**Arabidopsis thaliana Germin-like protein subfamily T member 2 (At1g18980) [Q9LMC9]**

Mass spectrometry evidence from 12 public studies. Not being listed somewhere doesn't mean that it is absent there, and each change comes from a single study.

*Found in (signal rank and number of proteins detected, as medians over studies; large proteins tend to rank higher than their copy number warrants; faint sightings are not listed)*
• root; no. 1200 of 4800 (7 studies, 380 to 2500)
• seedling; no. 2200 of 5800 (4 studies, 1700 to 2400)
• shoot; no. 3300 of 6100 (2 studies, 3000 to 3500)

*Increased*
• G. diazotrophicus PAL5 volatiles (21 days) vs no volatiles, in roots of Arabidopsis thaliana seedlings: 1.9x (n=3)
• nitrogen starvation vs control with nitrogen, in atg7 knockout, in Arabidopsis thaliana plants: 1.5x (n=4)

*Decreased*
• 10 mM KNO3 vs 1 mM KNO3, in Col-0 wild type, in roots of 11-day-old Arabidopsis thaliana seedlings: 2.9x (n=4)
• 10 mM KNO3 vs 1 mM KNO3, in nlp7 mutant, in roots of 11-day-old Arabidopsis thaliana seedlings: 2.3x (n=4)
• 10 mM KNO3 vs 1 mM KNO3, in anac mutant, in roots of 11-day-old Arabidopsis thaliana seedlings: 2.7x (n=3)
• snap33-1 mutant vs wild type, in 12-day-old Arabidopsis thaliana seedlings: 1.6x (n=3)